**otsA Alpha,alpha-trehalose-phosphate synthase, Acinetobacter baumannii**

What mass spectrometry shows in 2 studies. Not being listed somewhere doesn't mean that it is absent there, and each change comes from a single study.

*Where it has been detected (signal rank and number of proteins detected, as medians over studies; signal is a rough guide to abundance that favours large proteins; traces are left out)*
* cultured cells  no. 310 of 1600 (2 studies, 250 to 370)

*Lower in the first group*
* whole-cell lysates of Acinetobacter baumannii AB5075 grown in LB; surA skp degP triple knockout vs wild type: 2-fold (n=3)
* membrane fractions of Acinetobacter baumannii AB5075 grown in LB; surA skp degP triple knockout vs wild type: quantified only in wild type (n=3)